Dnm2 (Dynamin-2), Mus musculus (entries 1 to 230 of 461)

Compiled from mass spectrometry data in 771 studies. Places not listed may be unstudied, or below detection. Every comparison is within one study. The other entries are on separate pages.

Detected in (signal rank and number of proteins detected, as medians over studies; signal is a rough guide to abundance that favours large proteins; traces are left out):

- liver endothelial cells; rank 88 of 4100 (1 study)
- liver sinusoidal endothelial cells; rank 150 of 6500 (1 study)
- naive CD4+ T cells; rank 140 of 3500 (4 studies, 88 to 550)
- glomeruli; rank 260 of 9700 (1 study)
- reticulocytes; rank 130 of 2000 (1 study)
- hippocampal CA pyramidal cell layer; rank 190 of 3800 (1 study)
- dorsal root ganglion macrophages; rank 140 of 1900 (1 study)
- subcutaneous adipose tissue; rank 260 of 6200 (2 studies, 130 to 390)
- kidney glomerulus; rank 310 of 8800 (1 study)
- visceral adipose tissue; rank 280 of 6300 (2 studies, 140 to 420)
- cortical astrocytes; rank 290 of 6500 (1 study)
- lung neutrophils; rank 230 of 4000 (2 studies, 220 to 240)
- spleen T cells; rank 210 of 3300 (1 study)
- activated CD4+ T cells; rank 260 of 4600 (2 studies, 160 to 370)
- glomerular endothelial cells; rank 250 of 4000 (1 study)
- preosteoclasts; rank 300 of 5600 (1 study)
- blood basophils; rank 250 of 3700 (1 study)
- B cells; rank 340 of 6000 (3 studies, 210 to 630)
- forebrain; rank 390 of 7600 (1 study)
- lung fibroblasts; rank 390 of 7100 (1 study)
- dentate gyrus granule cell layer; rank 290 of 3700 (1 study)
- LLC cells; rank 370 of 5500 (1 study)
- type II pneumocytes; rank 200 of 1600 (1 study)
- bone marrow neutrophils; rank 310 of 3700 (4 studies, 190 to 780)
- sublingual gland; rank 320 of 3900 (1 study)
- spleen B cells; rank 430 of 5900 (2 studies, 390 to 470)
- pericytes; rank 400 of 5000 (1 study)
- blood myeloid cells; rank 440 of 6000 (1 study)
- T cells; rank 430 of 5100 (4 studies, 190 to 1100)
- lung tumor; rank 430 of 5000 (2 studies, 260 to 590)
- cardiac endothelial cells; rank 280 of 2100 (1 study)
- proximal colon; rank 480 of 5900 (1 study)
- submandibular gland; rank 380 of 3900 (1 study)
- sciatic nerve; rank 420 of 4500 (3 studies, 320 to 1600)
- peritoneal exudate cells; rank 440 of 4700 (1 study)
- spleen; rank 510 of 6300 (12 studies, middle half 460 to 620)
- mesangial cells; rank 380 of 3500 (1 study)
- spinal cord macrophages; rank 600 of 8400 (1 study)
- AML cells; rank 490 of 5600 (1 study)
- skin fibroblasts; rank 490 of 5400 (1 study)
- alveolar macrophages; rank 420 of 4000 (1 study)
- spinal cord stem cell cultures; rank 470 of 4900 (1 study)
- brain endothelial cells; rank 380 of 3100 (7 studies, 130 to 860)
- podocytes; rank 500 of 5500 (2 studies, 240 to 760)
- distal colon; rank 530 of 6000 (1 study)
- Th2 cells; rank 590 of 7200 (2 studies, 560 to 610)
- cultured microglia; rank 580 of 7000 (1 study)
- CD4+ T cells; rank 540 of 6100 (9 studies, middle half 470 to 830)
- gastric epithelial cells; rank 460 of 4400 (1 study)
- thymus; rank 630 of 7800 (3 studies, 550 to 670)
- Hoxb8-derived macrophages; rank 520 of 5100 (2 studies, 370 to 680)
- induced regulatory T cells; rank 450 of 3800 (1 study)
- spermatocytes; rank 620 of 7000 (1 study)
- naive CD8+ T cells; rank 510 of 4700 (2 studies, 450 to 570)
- activated B cells; rank 660 of 7800 (2 studies, 400 to 910)
- cortex; rank 480 of 4200 (3 studies, 180 to 1400)
- dendritic cells; rank 180 of 560 (1 study)
- hippocampal slice culture; rank 320 of 1800 (1 study)
- MH22a cells; rank 600 of 6300 (1 study)
- spinal cord neural stem cells; rank 560 of 5400 (1 study)
- activated splenocytes; rank 560 of 5000 (1 study)
- B16 cells; rank 590 of 5600 (1 study)
- natural killer cells; rank 540 of 4600 (2 studies, 400 to 670)
- bone marrow inflammatory monocytes; rank 650 of 6700 (1 study)
- diaphragm; rank 630 of 6100 (1 study)
- bone marrow monocytes; rank 530 of 4100 (1 study)
- testis; rank 620 of 5500 (8 studies, middle half 470 to 840)
- mini-oocytes; rank 660 of 6000 (1 study)
- ML-1 cells; rank 710 of 7000 (1 study)
- microglia; rank 640 of 5600 (10 studies, middle half 400 to 820)
- cortical GFP-negative cells; rank 540 of 3900 (2 studies, 420 to 670)
- cytotoxic T cells; rank 700 of 6600 (5 studies, 600 to 790)
- 3T3-L1 adipocytes; rank 470 of 3000 (1 study)
- lymph node T cells; rank 730 of 7000 (1 study)
- bone marrow; rank 580 of 4400 (4 studies, 480 to 960)
- LM3 cells; rank 670 of 5800 (1 study)
- heart left ventricle; rank 570 of 4200 (5 studies, 460 to 1000)
- back skin dermis; rank 380 of 1900 (1 study)
- forepaw; rank 520 of 3500 (1 study)
- Hoxb8-derived neutrophils; rank 560 of 3900 (1 study)
- synovial fluid; rank 400 of 2000 (1 study)
- round spermatids; rank 700 of 6100 (2 studies, 490 to 920)
- ear dermis; rank 400 of 2000 (1 study)
- blood progenitor cells; rank 830 of 8300 (1 study)
- ventral tegmental area; rank 520 of 3200 (1 study)
- bEnd.3 cells; rank 680 of 5300 (2 studies, 500 to 860)
- Th17 cells; rank 630 of 4600 (2 studies, 610 to 650)
- back skin; rank 560 of 3600 (1 study)
- reprogrammed hepatocytes; rank 580 of 3800 (1 study)
- glomerulus; rank 610 of 4100 (4 studies, 400 to 1000)
- NSC-34 cells; rank 750 of 6300 (1 study)
- anterior presomitic mesoderm; rank 830 of 7500 (1 study)
- neural stem cells; rank 570 of 3600 (4 studies, 360 to 2000)
- T-cell blasts; rank 620 of 4100 (1 study)
- N9 microglia; rank 770 of 6300 (1 study)
- CD8+ T cells; rank 780 of 6500 (15 studies, middle half 490 to 970)
- kidney abscess (Mus musculus with Staphylococcus aureus); rank 450 of 2100 (1 study)
- lung; rank 700 of 5000 (21 studies, middle half 500 to 800)
- peritoneal mast cells; rank 680 of 4700 (1 study)
- right atrium; rank 740 of 5500 (2 studies, 500 to 990)
- stomach; rank 880 of 7700 (3 studies, 780 to 1200)
- iKras PDAC cells; rank 720 of 5100 (1 study)
- alveolar type 2 cells; rank 620 of 3700 (1 study)
- left atrium; rank 740 of 5300 (2 studies, 490 to 1000)
- peritoneal macrophages; rank 840 of 6800 (1 study)
- splenic red pulp macrophages; rank 820 of 6400 (1 study)
- bone marrow-derived dendritic cells; rank 550 of 2900 (2 studies, 500 to 600)
- somites; rank 890 of 7500 (1 study)
- bone marrow pro/pre-B cells; rank 660 of 4200 (1 study)
- γδT17 cells; rank 820 of 6100 (1 study)
- lung endothelial cells; rank 320 of 900 (1 study)
- cecum; rank 690 of 4200 (1 study)
- monocytic MDSCs; rank 460 of 1900 (1 study)
- E0771 cells; rank 820 of 6000 (1 study)
- spermatogonia; rank 820 of 5900 (2 studies, 740 to 900)
- bone marrow-derived dendritic cells (Mus musculus with Murine coronavirus); rank 540 of 2600 (1 study)
- pancreatic cancer organoids; rank 760 of 5100 (1 study)
- cortical thymic epithelial cells; rank 590 of 2900 (1 study)
- colon epithelial cells; rank 750 of 4700 (5 studies, 630 to 1100)
- bone marrow-derived macrophages; rank 660 of 3600 (13 studies, middle half 550 to 870)
- colon; rank 630 of 3300 (12 studies, middle half 580 to 730)
- pancreatic islets; rank 830 of 5700 (6 studies, 370 to 1900)
- motor cortex; rank 500 of 2100 (1 study)
- thoracic aorta; rank 1000 of 7900 (1 study)
- pulmonary artery smooth muscle cells; rank 530 of 2200 (1 study)
- posterior presomitic mesoderm; rank 970 of 7400 (1 study)
- embryonic fibroblasts; rank 800 of 5000 (25 studies, middle half 670 to 1100)
- NCU10K cells; rank 690 of 3600 (1 study)
- cortical cultures; rank 750 of 4200 (1 study)
- cortical cultures (Mus musculus with Human alphaherpesvirus 1); rank 740 of 4100 (1 study)
- large intestine; rank 990 of 7300 (1 study)
- Ba/F3 cells; rank 820 of 4900 (3 studies, 730 to 1000)
- gonadal white adipocytes; rank 1000 of 7600 (1 study)
- MutuDC cells; rank 940 of 6400 (1 study)
- circle of Willis; rank 750 of 4000 (1 study)
- ovary; rank 980 of 6900 (2 studies, 760 to 1200)
- inhibitory forebrain neurons; rank 730 of 3800 (1 study)
- gonadal adipose tissue; rank 950 of 6400 (1 study)
- tenocytes; rank 940 of 6200 (1 study)
- embryo head; rank 1000 of 7400 (1 study)
- kidney tubules; rank 930 of 6100 (2 studies, 780 to 1100)
- pluripotent stem cells; rank 1000 of 7000 (1 study)
- neural retina; rank 970 of 6200 (2 studies, 370 to 1600)
- colon (Mus musculus with Citrobacter rodentium); rank 850 of 4700 (1 study)
- muscle; rank 730 of 3500 (2 studies, 690 to 770)
- adipose tissue; rank 1000 of 6500 (1 study)
- astrocytes; rank 1000 of 6800 (2 studies, 740 to 1300)
- splenic CD4+ T cells; rank 510 of 1700 (1 study)
- late 2-cell embryo; rank 900 of 5200 (2 studies, 880 to 920)
- ventral mesencephalon; rank 480 of 1500 (1 study)
- kidney; rank 900 of 5100 (26 studies, middle half 790 to 1200)
- RAW264.7 cells (Mus musculus with Streptococcus suis); rank 670 of 2800 (1 study)
- hepatoma cells; rank 1200 of 8600 (1 study)
- cecal submucosal edema; rank 580 of 2100 (1 study)
- subcutaneous white adipose tissue; rank 1000 of 6100 (3 studies, 570 to 1500)
- NIH-3T3 cells; rank 900 of 4900 (7 studies, 750 to 1200)
- macrophages; rank 960 of 5500 (2 studies, 670 to 1300)
- late 1-cell embryo; rank 950 of 5200 (2 studies, 940 to 960)
- leukemia stem cells; rank 1000 of 6100 (2 studies, 420 to 1600)
- brain; rank 950 of 5100 (39 studies, middle half 680 to 1700)
- hypothalamus; rank 840 of 3900 (5 studies, 240 to 3000)
- striatum; rank 960 of 5100 (9 studies, middle half 540 to 1900)
- trachea; rank 480 of 1300 (1 study)
- immortalized macrophages; rank 600 of 1900 (1 study)
- nucleus accumbens; rank 590 of 1900 (3 studies, 23 to 720)
- MII oocytes; rank 980 of 5200 (3 studies, 950 to 1100)
- skeletal muscle endothelial cells; rank 390 of 810 (1 study)
- nucleus pulposus; rank 890 of 4300 (1 study)
- thalamus; rank 1000 of 5200 (2 studies, 520 to 1500)
- heart endothelial cells; rank 400 of 820 (1 study)
- colon epithelium (Mus musculus with Citrobacter rodentium); rank 1100 of 6300 (1 study)
- Paneth cells; rank 940 of 4600 (1 study)
- mammary xenograft tumor (Homo sapiens with Mus musculus); rank 1300 of 8100 (1 study)
- Paneth cells (Mus musculus with Salmonella enterica); rank 950 of 4600 (1 study)
- MIN6 cells; rank 1100 of 5600 (2 studies, 740 to 1400)
- periodontal ligament; rank 320 of 500 (1 study)
- blastocyst; rank 950 of 4400 (3 studies, 910 to 1100)
- cortical neurons (Mus musculus with West Nile virus); rank 1000 of 4800 (1 study)
- middle cerebral artery; rank 480 of 1100 (1 study)
- small cell lung cancer cells; rank 1100 of 5700 (1 study)
- aorta; rank 880 of 3600 (5 studies, 680 to 1000)
- RAW264.7 cells; rank 1000 of 4900 (5 studies, 610 to 1200)
- intestinal epithelial cells; rank 1300 of 7300 (1 study)
- forearm bone; rank 1200 of 6400 (1 study)
- embryonic cerebral cortex; rank 1200 of 6200 (2 studies, 1100 to 1300)
- intestine; rank 1300 of 7800 (2 studies, 1200 to 1500)
- fibroblasts; rank 1000 of 4800 (1 study)
- intestinal organoids; rank 1000 of 4600 (3 studies, 990 to 1400)
- heart infarct border zone; rank 810 of 2900 (1 study)
- RIL-175 cells; rank 660 of 1900 (1 study)
- pancreas; rank 1300 of 7000 (3 studies, 650 to 1400)
- cortical neurons; rank 1100 of 5500 (7 studies, 780 to 2600)
- preMegE bone marrow progenitors; rank 990 of 4200 (1 study)
- tendon; rank 830 of 3000 (2 studies, 470 to 1200)
- epididymal white adipose tissue; rank 1100 of 4800 (5 studies, 390 to 1600)
- right ventricle; rank 1100 of 4900 (3 studies, 640 to 1500)
- BV-2 cells; rank 1200 of 6000 (5 studies, 620 to 1700)
- IMG microglial cells; rank 1400 of 7700 (2 studies)
- kidney medullary cells; rank 1000 of 4200 (1 study)
- aortic arch; rank 680 of 1900 (2 studies, 460 to 900)
- marginal zone B cells; rank 1100 of 4900 (1 study)
- splenic marginal zone B cells; rank 1100 of 4900 (1 study)
- calvarial osteoblasts; rank 1100 of 4800 (1 study)
- calvaria; rank 1100 of 4600 (1 study)
- colonic mucus; rank 610 of 1500 (1 study)
- immortalized bone marrow-derived macrophages; rank 1000 of 4400 (5 studies, 470 to 2000)
- hepatocellular carcinoma tumor; rank 530 of 1100 (1 study)
- cardiomyocytes; rank 1000 of 3900 (2 studies, 990 to 1000)
- 4-cell embryo; rank 960 of 3600 (2 studies, 880 to 1000)
- small intestine; rank 1200 of 6000 (2 studies, 1200 to 1300)
- kidney (Mus musculus with Mouse kidney parvovirus); rank 740 of 2100 (1 study)
- GT1-7 cells; rank 990 of 3700 (1 study)
- Hoxb8 progenitor cells; rank 1100 of 4800 (1 study)
- small intestine epithelium; rank 1100 of 4200 (2 studies, 910 to 1200)
- muscle satellite cells; rank 860 of 2700 (1 study)
- medial prefrontal cortex; rank 810 of 2400 (1 study)
- heart; rank 1000 of 3700 (31 studies, middle half 820 to 1400)
- lymph node fibroblastic reticular cells; rank 870 of 2800 (1 study)
- 8-cell embryo; rank 1000 of 3900 (2 studies, 810 to 1300)
- pelvis; rank 1300 of 6100 (1 study)
- AML12 cells; rank 1100 of 4100 (3 studies, 1100 to 2500)
- femur; rank 1300 of 6200 (1 study)
- embryo; rank 1200 of 5400 (2 studies, 1100 to 1400)
- ileum; rank 670 of 1600 (3 studies, 500 to 940)
- full-grown oocytes; rank 960 of 3200 (2 studies, 780 to 1100)
- primary myoblasts; rank 1200 of 5000 (2 studies, 730 to 1700)
- preCFU-E bone marrow progenitors; rank 1100 of 4400 (1 study)
- tail tendon; rank 820 of 2300 (1 study)
- osteoclasts; rank 1000 of 3400 (1 study)
- activated T cells; rank 820 of 2300 (1 study)